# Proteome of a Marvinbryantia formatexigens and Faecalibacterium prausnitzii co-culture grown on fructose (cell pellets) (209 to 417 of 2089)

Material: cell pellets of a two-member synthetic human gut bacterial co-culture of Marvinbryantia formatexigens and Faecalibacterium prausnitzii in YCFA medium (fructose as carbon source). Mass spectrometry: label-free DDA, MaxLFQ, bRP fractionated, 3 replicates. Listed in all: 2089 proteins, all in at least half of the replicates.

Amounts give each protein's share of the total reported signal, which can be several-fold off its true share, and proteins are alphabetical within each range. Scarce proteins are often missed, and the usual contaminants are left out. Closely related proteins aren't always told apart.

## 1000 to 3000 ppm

| gene or accession | description |
| --- | --- |
| WP_005928271.1 | 30S ribosomal protein S21 |
| WP_005932536.1 | co-chaperone GroES |
| WP_005933513.1 | single-stranded DNA-binding protein |
| WP_005934370.1 | isoleucine--tRNA ligase |
| WP_005935131.1 | dTDP-4-dehydrorhamnose 3,5-epimerase |
| WP_005935301.1 | beta-ketoacyl-ACP synthase III |
| WP_097770979.1 | transcription termination/antitermination protein NusA |

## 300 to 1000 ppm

| id | protein | organism |
| --- | --- | --- |
| CS5B02G481100.1 |  |  |
| EET58155.1 | Biotin-requiring enzyme, partial | Marvinbryantia formatexigens |
| EET58197.1 | carboxyl transferase domain protein | Marvinbryantia formatexigens |
| EET58206.1 | polyribonucleotide nucleotidyltransferase | Marvinbryantia formatexigens |
| EET58207.1 | ribosomal protein S15 | Marvinbryantia formatexigens |
| EET58217.1 | Glu/Leu/Phe/Val dehydrogenase, dimerization domain protein | Marvinbryantia formatexigens |
| EET58401.1 | single-strand binding family protein | Marvinbryantia formatexigens |
| EET58402.1 | ribosomal protein S18 | Marvinbryantia formatexigens |
| EET58419.1 | Transketolase, thiamine diphosphate binding domain protein | Marvinbryantia formatexigens |
| EET58499.1 | hypothetical protein BRYFOR_09506 | Marvinbryantia formatexigens |
| EET58655.1 | peptidyl-prolyl cis-trans isomerase, cyclophilin-type | Marvinbryantia formatexigens |
| EET58678.1 | trigger factor | Marvinbryantia formatexigens |
| EET58798.1 | 2-dehydro-3-deoxyphosphogluconate aldolase/4-hydroxy-2-oxoglutarate aldolase | Marvinbryantia formatexigens |
| EET58803.1 | ribosome recycling factor | Marvinbryantia formatexigens |
| EET58896.1 | R3H domain protein | Marvinbryantia formatexigens |
| EET58970.1 | ribosomal protein S12 | Marvinbryantia formatexigens |
| EET58975.1 | DNA-directed RNA polymerase, alpha subunit | Marvinbryantia formatexigens |
| EET59003.1 | rubredoxin | Marvinbryantia formatexigens |
| EET59313.1 | 2,3-bisphosphoglycerate-independent phosphoglycerate mutase | Marvinbryantia formatexigens |
| EET59382.1 | aldose 1-epimerase | Marvinbryantia formatexigens |
| EET59573.1 | Rubrerythrin | Marvinbryantia formatexigens |
| EET59591.1 | hypothetical protein BRYFOR_08449 | Marvinbryantia formatexigens |
| EET59594.1 | isoleucine--tRNA ligase | Marvinbryantia formatexigens |
| EET59892.1 | phosphoribosylaminoimidazole carboxylase, catalytic subunit | Marvinbryantia formatexigens |
| EET59925.1 | rubredoxin | Marvinbryantia formatexigens |
| EET59931.1 | ribosomal protein L11 | Marvinbryantia formatexigens |
| EET59939.1 | pyruvate, phosphate dikinase | Marvinbryantia formatexigens |
| EET60033.1 | DNA-directed RNA polymerase, beta subunit | Marvinbryantia formatexigens |
| EET60069.1 | cell division protein FtsZ | Marvinbryantia formatexigens |
| EET60072.1 | UDP-glucose 4-epimerase | Marvinbryantia formatexigens |
| EET60102.1 | ribosomal protein S10 | Marvinbryantia formatexigens |
| EET60107.1 | ribosomal protein S19 | Marvinbryantia formatexigens |
| EET60108.1 | ribosomal protein L22 | Marvinbryantia formatexigens |
| EET60110.1 | ribosomal protein L16 | Marvinbryantia formatexigens |
| EET60113.1 | ribosomal protein L14 | Marvinbryantia formatexigens |
| EET60115.1 | ribosomal protein L5 | Marvinbryantia formatexigens |
| EET60117.1 | ribosomal protein S8 | Marvinbryantia formatexigens |
| EET60118.1 | ribosomal protein L6 | Marvinbryantia formatexigens |
| EET60121.1 | ribosomal protein L30 | Marvinbryantia formatexigens |
| EET60124.1 | adenylate kinase | Marvinbryantia formatexigens |
| EET60192.1 | chaperone protein DnaK | Marvinbryantia formatexigens |
| EET60623.1 | ribosomal protein L13 | Marvinbryantia formatexigens |
| EET60645.1 | trypsin | Marvinbryantia formatexigens |
| EET60699.1 | ethanolamine utilization protein EutQ | Marvinbryantia formatexigens |
| EET60709.1 | BMC domain protein | Marvinbryantia formatexigens |
| EET60710.1 | BMC domain protein | Marvinbryantia formatexigens |
| EET60713.1 | BMC domain protein | Marvinbryantia formatexigens |
| EET60714.1 | ethanolamine ammonia-lyase, light subunit | Marvinbryantia formatexigens |
| EET60715.1 | ethanolamine ammonia-lyase, large subunit | Marvinbryantia formatexigens |
| EET60791.1 | sugar ABC transporter, periplasmic sugar-binding protein | Marvinbryantia formatexigens |
| EET60821.1 | hypothetical protein BRYFOR_07284 | Marvinbryantia formatexigens |
| EET60836.1 | putative chlorophyll synthesis pathway protein BchC | Marvinbryantia formatexigens |
| EET60861.1 | aconitase domain protein | Marvinbryantia formatexigens |
| EET60930.1 | hemerythrin HHE cation binding domain protein | Marvinbryantia formatexigens |
| EET61060.1 | hypothetical protein BRYFOR_07128 | Marvinbryantia formatexigens |
| EET61104.1 | hypothetical protein BRYFOR_06748 | Marvinbryantia formatexigens |
| EET61188.1 | phosphoribosylaminoimidazolesuccinocarboxamide synthase | Marvinbryantia formatexigens |
| EET61468.1 | methylglyoxal synthase | Marvinbryantia formatexigens |
| EET61572.1 | hypothetical protein BRYFOR_06255 | Marvinbryantia formatexigens |
| EET61609.1 | glutamate synthase (NADPH), homotetrameric | Marvinbryantia formatexigens |
| EET61610.1 | ferredoxin--NADP+ reductase, subunit alpha | Marvinbryantia formatexigens |
| EET61615.1 | DNA-binding regulatory protein, YebC/PmpR family | Marvinbryantia formatexigens |
| EET61654.1 | hydrolyase, tartrate beta subunit/fumarate domain protein, Fe-S type | Marvinbryantia formatexigens |
| EET61657.1 | 2Fe-2S iron-sulfur cluster binding domain protein | Marvinbryantia formatexigens |
| EET61660.1 | 4Fe-4S binding domain protein | Marvinbryantia formatexigens |
| EET61662.1 | 4Fe-4S binding domain protein | Marvinbryantia formatexigens |
| EET61667.1 | Formiminotransferase-cyclodeaminase | Marvinbryantia formatexigens |
| EET61837.1 | hypothetical protein BRYFOR_06029 | Marvinbryantia formatexigens |
| EET62019.1 | malic enzyme, NAD binding domain protein | Marvinbryantia formatexigens |
| EET62068.1 | cell wall-binding repeat protein | Marvinbryantia formatexigens |
| EET62158.1 | S1 RNA binding domain protein | Marvinbryantia formatexigens |
| EET62219.1 | dihydrodipicolinate synthase | Marvinbryantia formatexigens |
| EET62315.1 | putative leucine--tRNA ligase | Marvinbryantia formatexigens |
| EET62363.1 | co-chaperonin GroES | Marvinbryantia formatexigens |
| EET62599.1 | ATP synthase F1, beta subunit | Marvinbryantia formatexigens |
| EET62601.1 | ATP synthase F1, alpha subunit | Marvinbryantia formatexigens |
| EET62624.1 | ABC transporter, solute-binding protein | Marvinbryantia formatexigens |
| EET62670.1 | putative enoyl-[acyl-carrier-protein] reductase II | Marvinbryantia formatexigens |
| EET62672.1 | 3-oxoacyl-[acyl-carrier-protein] reductase | Marvinbryantia formatexigens |
| EET62674.1 | putative acetyl-CoA carboxylase, biotin carboxyl carrier protein | Marvinbryantia formatexigens |
| EET62688.1 | glucose-6-phosphate isomerase | Marvinbryantia formatexigens |
| EET62754.1 | cobalt chelatase (CbiK) | Marvinbryantia formatexigens |
| EET62771.1 | ribosomal protein L9 | Marvinbryantia formatexigens |
| EET62789.1 | ABC transporter, solute-binding protein | Marvinbryantia formatexigens |
| EET62832.1 | electron transport complex, RnfABCDGE type, C subunit | Marvinbryantia formatexigens |
| EET62834.1 | methylenetetrahydrofolate reductase (NAD(P)H) | Marvinbryantia formatexigens |
| WP_005923362.1 | 50S ribosomal protein L27 |  |
| WP_005928481.1 | transketolase family protein | Faecalibacterium prausnitzii |
| WP_005928694.1 | N-acetylglucosamine-6-phosphate deacetylase | Faecalibacterium prausnitzii |
| WP_005928748.1 | thioesterase family protein | Faecalibacterium prausnitzii |
| WP_005928825.1 | glycoside hydrolase family 2 protein | Faecalibacterium prausnitzii |
| WP_005928879.1 | argininosuccinate synthase | Faecalibacterium prausnitzii |
| WP_005928997.1 | trigger factor | Faecalibacterium prausnitzii |
| WP_005929185.1 | serine--tRNA ligase | Faecalibacterium prausnitzii |
| WP_005929208.1 | M18 family aminopeptidase | Faecalibacterium prausnitzii |
| WP_005929276.1 | orotidine-5'-phosphate decarboxylase | Faecalibacterium prausnitzii |
| WP_005929296.1 | deoxyribose-phosphate aldolase | Faecalibacterium prausnitzii |
| WP_005929477.1 | 6-phospho-beta-glucosidase | Faecalibacterium prausnitzii |
| WP_005930161.1 | UDP-N-acetylglucosamine diphosphorylase | Faecalibacterium prausnitzii |
| WP_005930190.1 | phosphoenolpyruvate--protein phosphotransferase | Faecalibacterium prausnitzii |
| WP_005930269.1 | F0F1 ATP synthase subunit alpha | Faecalibacterium prausnitzii |
| WP_005930278.1 | ATP synthase F0 subunit C |  |
| WP_005930383.1 | NADPH-dependent glutamate synthase | Faecalibacterium prausnitzii |
| WP_005930390.1 | 1-phosphofructokinase | Faecalibacterium prausnitzii |
| WP_005930392.1 | PTS transporter subunit EIIA | Faecalibacterium prausnitzii |
| WP_005930411.1 | peptide chain release factor 2 | Faecalibacterium prausnitzii |
| WP_005931050.1 | pyruvate kinase | Faecalibacterium prausnitzii |
| WP_005931205.1 | arginine--tRNA ligase | Faecalibacterium prausnitzii |
| WP_005931397.1 | mannitol dehydrogenase family protein | Faecalibacterium prausnitzii |
| WP_005931401.1 | mannonate dehydratase | Faecalibacterium prausnitzii |
| WP_005931438.1 | 5-dehydro-4-deoxy-D-glucuronate isomerase | Faecalibacterium prausnitzii |
| WP_005931451.1 | RidA family protein | Faecalibacterium prausnitzii |
| WP_005931457.1 | APC family permease | Faecalibacterium prausnitzii |
| WP_005931471.1 | tagaturonate reductase | Faecalibacterium prausnitzii |
| WP_005931526.1 | toxic anion resistance protein | Faecalibacterium prausnitzii |
| WP_005931574.1 | sugar ABC transporter ATP-binding protein | Faecalibacterium prausnitzii |
| WP_005931599.1 | YbaB/EbfC family nucleoid-associated protein | Faecalibacterium prausnitzii |
| WP_005931783.1 | putative lipase/acylhydrolase | Faecalibacterium prausnitzii |
| WP_005932193.1 | phosphoribosylformylglycinamidine cyclo-ligase | Faecalibacterium prausnitzii |
| WP_005932199.1 | phosphoribosylaminoimidazolecarboxamide formyltransferase | Faecalibacterium prausnitzii |
| WP_005932252.1 | ATP-binding cassette domain-containing protein | Faecalibacterium prausnitzii |
| WP_005932298.1 | proline--tRNA ligase | Faecalibacterium prausnitzii |
| WP_005932328.1 | glycogen/starch/alpha-glucan phosphorylase | Faecalibacterium prausnitzii |
| WP_005932613.1 | bifunctional metallophosphatase/5'-nucleotidase | Faecalibacterium prausnitzii |
| WP_005932665.1 | sporulation protein YtfJ | Faecalibacterium prausnitzii |
| WP_005932707.1 | UDP-N-acetylmuramoyl-L-alanine--D-glutamate ligase | Faecalibacterium prausnitzii |
| WP_005932736.1 | butyryl-CoA:acetate CoA-transferase | Faecalibacterium prausnitzii |
| WP_005932892.1 | leucine--tRNA ligase | Faecalibacterium prausnitzii |
| WP_005933122.1 | aminopeptidase | Faecalibacterium prausnitzii |
| WP_005933380.1 | alanine--tRNA ligase | Faecalibacterium prausnitzii |
| WP_005933383.1 | histidine triad nucleotide-binding protein | Faecalibacterium prausnitzii |
| WP_005933408.1 | phospho-sugar mutase | Faecalibacterium prausnitzii |
| WP_005933848.1 | Asp23/Gls24 family envelope stress response protein | Faecalibacterium prausnitzii |
| WP_005933865.1 | flavodoxin-dependent (E)-4-hydroxy-3-methylbut-2-enyl-diphosphate synthase | Faecalibacterium prausnitzii |
| WP_005933880.1 | UMP kinase | Faecalibacterium prausnitzii |
| WP_005933898.1 | NADP-specific glutamate dehydrogenase | Faecalibacterium prausnitzii |
| WP_005934211.1 | 4-hydroxy-tetrahydrodipicolinate synthase | Faecalibacterium prausnitzii |
| WP_005934221.1 | tRNA guanosine(34) transglycosylase Tgt | Faecalibacterium prausnitzii |
| WP_005934224.1 | preprotein translocase subunit YajC | Faecalibacterium prausnitzii |
| WP_005934255.1 | rRNA maturation RNase YbeY | Faecalibacterium prausnitzii |
| WP_005934452.1 | hypothetical protein | Faecalibacterium prausnitzii |
| WP_005934476.1 | 6-phosphofructokinase | Faecalibacterium prausnitzii |
| WP_005934521.1 | cysteine desulfurase | Faecalibacterium prausnitzii |
| WP_005934703.1 | redox-regulated ATPase YchF | Faecalibacterium prausnitzii |
| WP_005934830.1 | GTP-binding protein | Faecalibacterium prausnitzii |
| WP_005934878.1 | RidA family protein | Faecalibacterium prausnitzii |
| WP_005935295.1 | acyl carrier protein | Faecalibacterium prausnitzii |
| WP_005935297.1 | acetyl-CoA carboxylase carboxyltransferase subunit beta | Faecalibacterium prausnitzii |
| WP_005935303.1 | DUF561 domain-containing protein | Faecalibacterium prausnitzii |
| WP_005935367.1 | transcription elongation factor GreA | Faecalibacterium prausnitzii |
| WP_005935370.1 | lysine--tRNA ligase | Faecalibacterium prausnitzii |
| WP_005935404.1 | twin-arginine translocation signal domain-containing protein | Faecalibacterium prausnitzii |
| WP_005935430.1 | DUF4428 domain-containing protein | Faecalibacterium prausnitzii |
| WP_005935438.1 | TPM domain-containing protein | Faecalibacterium prausnitzii |
| WP_005935445.1 | hypothetical protein | Faecalibacterium prausnitzii |
| WP_005936441.1 | glutamine--tRNA ligase/YqeY domain fusion protein | Faecalibacterium prausnitzii |
| WP_005936447.1 | cysteine synthase A | Faecalibacterium prausnitzii |
| WP_005936461.1 | ribose-phosphate pyrophosphokinase | Faecalibacterium prausnitzii |
| WP_005936491.1 | glucose-1-phosphate thymidylyltransferase RfbA | Faecalibacterium prausnitzii |
| WP_005936494.1 | dTDP-4-dehydrorhamnose reductase | Faecalibacterium prausnitzii |
| WP_005936542.1 | valine--tRNA ligase | Faecalibacterium prausnitzii |
| WP_005937979.1 | translation initiation factor IF-1 |  |
| WP_035393193.1 | glucosamine-6-phosphate deaminase | Faecalibacterium prausnitzii |
| WP_035393390.1 | PTS glucose transporter subunit IIA | Faecalibacterium prausnitzii |
| WP_035393397.1 | DegV family protein | Faecalibacterium prausnitzii |
| WP_035393473.1 | ABC transporter substrate-binding protein | Faecalibacterium prausnitzii |
| WP_035393488.1 | thioredoxin, partial | Faecalibacterium prausnitzii |
| WP_035393570.1 | UTP--glucose-1-phosphate uridylyltransferase | Faecalibacterium prausnitzii |
| WP_035393660.1 | FprA family A-type flavoprotein | Faecalibacterium prausnitzii |
| WP_035393739.1 | hypothetical protein | Faecalibacterium prausnitzii |
| WP_035393983.1 | hypothetical protein | Faecalibacterium prausnitzii |
| WP_035393990.1 | inosine monophosphate cyclohydrolase | Faecalibacterium prausnitzii |
| WP_035393999.1 | LL-diaminopimelate aminotransferase | Faecalibacterium prausnitzii |
| WP_035394155.1 | twin-arginine translocation signal domain-containing protein | Faecalibacterium prausnitzii |
| WP_035394198.1 | SPFH/Band 7/PHB domain protein | Faecalibacterium prausnitzii |
| WP_035394444.1 | aspartate-semialdehyde dehydrogenase | Faecalibacterium prausnitzii |
| WP_035394469.1 | extracellular solute-binding protein | Faecalibacterium prausnitzii |
| WP_035394477.1 | aspartate carbamoyltransferase | Faecalibacterium prausnitzii |
| WP_035394508.1 | TIGR03905 family TSCPD domain-containing protein | Faecalibacterium prausnitzii |
| WP_035394610.1 | glutamate--tRNA ligase | Faecalibacterium prausnitzii |
| WP_035394617.1 | RICIN domain-containing protein | Faecalibacterium prausnitzii |
| WP_035394642.1 | NTP transferase domain-containing protein | Faecalibacterium prausnitzii |
| WP_035394699.1 | ROK family glucokinase | Faecalibacterium prausnitzii |
| WP_035394787.1 | acyl--CoA ligase | Faecalibacterium prausnitzii |
| WP_035394877.1 | twin-arginine translocation signal domain-containing protein | Faecalibacterium prausnitzii |
| WP_035394885.1 | M3 family oligoendopeptidase | Faecalibacterium prausnitzii |
| WP_035395069.1 | C69 family dipeptidase | Faecalibacterium prausnitzii |
| WP_050762763.1 | M24 family metallopeptidase | Faecalibacterium prausnitzii |
| WP_050762810.1 | threonine--tRNA ligase | Faecalibacterium prausnitzii |
| WP_082210798.1 | recombinase RecA | Faecalibacterium prausnitzii |
| WP_096241216.1 | transketolase | Anaerobutyricum hallii |
| WP_097771118.1 | tyrosine--tRNA ligase | Faecalibacterium prausnitzii |
| WP_097771144.1 | 6-phosphofructokinase | Faecalibacterium prausnitzii |
| WP_097771886.1 | glutamine synthetase type III | Faecalibacterium prausnitzii |
| WP_097771893.1 | translational GTPase TypA | Faecalibacterium prausnitzii |
| WP_097772530.1 | glycine--tRNA ligase | Faecalibacterium prausnitzii |
| WP_098922298.1 | ATP-dependent Clp endopeptidase proteolytic subunit ClpP | Faecalibacterium prausnitzii |
| WP_099357179.1 | DivIVA domain-containing protein | Faecalibacterium prausnitzii |
| WP_099357267.1 | KH domain-containing protein | Faecalibacterium prausnitzii |
| WP_099357311.1 | FMN-binding protein | Faecalibacterium prausnitzii |
| WP_099357345.1 | SDR family oxidoreductase | Faecalibacterium prausnitzii |
| WP_147585100.1 | phosphoribosylformylglycinamidine synthase | Faecalibacterium prausnitzii |